Title: Xenopus laevis nup107 (LOC100037138 protein) [A2RV69]

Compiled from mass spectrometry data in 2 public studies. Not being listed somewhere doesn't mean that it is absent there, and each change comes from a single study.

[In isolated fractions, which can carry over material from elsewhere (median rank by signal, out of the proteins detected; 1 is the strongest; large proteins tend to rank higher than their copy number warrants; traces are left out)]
• egg extract, chromatin; #110 of 1100 (2 studies, 83 to 140)

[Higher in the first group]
• chromatin-bound proteins from sperm chromatin incubated in Xenopus laevis egg extract | Polk depletion vs mock depletion, on UV-C treated sperm chromatin | 1.6-fold (n=4)

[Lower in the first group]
• sperm chromatin re-isolated from Xenopus laevis egg extract | UV-C irradiated DNA vs untreated DNA | 2.7-fold (n=4)
• chromatin-bound proteins from sperm chromatin incubated in Xenopus laevis egg extract | UV-C (2000 J/m2) treated vs untreated sperm chromatin, both in mock-depleted extract | 1.7-fold (n=4)

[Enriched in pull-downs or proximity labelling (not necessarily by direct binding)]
• antibody pull-downs from Xenopus laevis egg extract | SCAI-N antibody pull-down vs control IgG | 3.2-fold (n=4)